## Homo sapiens PNMA8C – Paraneoplastic antigen-like protein 8C

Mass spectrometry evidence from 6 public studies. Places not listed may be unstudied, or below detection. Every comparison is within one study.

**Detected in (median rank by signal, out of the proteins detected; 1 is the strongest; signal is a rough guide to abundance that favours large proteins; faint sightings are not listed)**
* iPSC-derived dopaminergic neurons	no. 4700 of 8800 (1 study)
* SH-SY5Y cells	no. 5100 of 8400 (1 study)

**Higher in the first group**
* day 7 of neuronal induction vs undifferentiated iPSCs, in human iPSC-derived cells carrying doxycycline-inducible NGN2, cultured feeder-free: quantified only in Day 7 neurons (n=3)
* day 14 of neuronal induction vs undifferentiated iPSCs, in human iPSC-derived cells carrying doxycycline-inducible NGN2, cultured feeder-free: quantified only in Day 14 neurons (n=3)
* day 10 of neuronal differentiation vs undifferentiated iPSCs, in human KOLF2.1J iPSCs differentiated into neurons in culture: quantified only in day 10 (n=5)
* day 14 of neuronal differentiation vs undifferentiated iPSCs, in human KOLF2.1J iPSCs differentiated into neurons in culture: quantified only in day 14 (n=5)
* day 21 of neuronal differentiation vs undifferentiated iPSCs, in human KOLF2.1J iPSCs differentiated into neurons in culture: quantified only in day 21 (n=5)
* day 28 of neuronal differentiation vs undifferentiated iPSCs, in human KOLF2.1J iPSCs differentiated into neurons in culture: quantified only in day 28 (n=5)
* differentiated vs undifferentiated, wild type, in human SH-SY5Y neuroblastoma cells: quantified only in Diff WT (n=3)

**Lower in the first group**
* H1N1 (MOI 5, 48 h) vs mock infection, in human iPSC-derived (KOLF2.1J) neurons differentiated for 21 days: quantified only in mock 48 h (n=3)
* HSV-1 (MOI 0.1, 5 days) vs mock infection, in human iPSC-derived (KOLF2.1J) neurons differentiated for 21 days: quantified only in mock 5 d (n=3)
* HSV-1 (MOI 1, 5 days) vs mock infection, in human iPSC-derived (KOLF2.1J) neurons differentiated for 21 days: quantified only in mock 5 d (n=3)